Title: Coiled-coil domain containing 124 (CCDC124) in Equus caballus

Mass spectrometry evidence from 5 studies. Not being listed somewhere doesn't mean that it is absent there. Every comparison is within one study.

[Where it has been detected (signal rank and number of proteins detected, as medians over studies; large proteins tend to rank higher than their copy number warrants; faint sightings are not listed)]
- right ventricle [#1700 of 4600 (1 study)]
- left ventricle [#1600 of 3600 (2 studies, 1500 to 1700)]
- articular cartilage [#1600 of 3000 (1 study)]
- left atrium [#1900 of 3800 (2 studies, 1800 to 1900)]
- right atrium [#2000 of 3900 (2 studies)]
- myofibroblasts [#2000 of 3200 (1 study)]
- superficial digital flexor tendon [#2700 of 4600 (1 study)]
- common digital extensor tendon [#2500 of 3800 (1 study)]